TG 20:3_38:4

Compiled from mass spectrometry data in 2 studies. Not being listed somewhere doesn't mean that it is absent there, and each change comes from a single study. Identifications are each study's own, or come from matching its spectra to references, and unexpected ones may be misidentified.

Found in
• liver (Mus musculus) [1 study]
• liver tumor (Mus musculus) [1 study]

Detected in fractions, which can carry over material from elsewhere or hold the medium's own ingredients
• SH-SY5Y cells, endolysosomes (Homo sapiens) [1 study]

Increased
• high fat diet vs control diet, both PBS injected — liver of adult male C57BL/6N mice — 8.1x (n=4)
• tumor vs adjacent liver, high fat diet with diethylnitrosamine — hepatocellular carcinoma tumor tissue of adult male C57BL/6N mice vs liver of adult male C57BL/6N mice — 3.5x (n=4)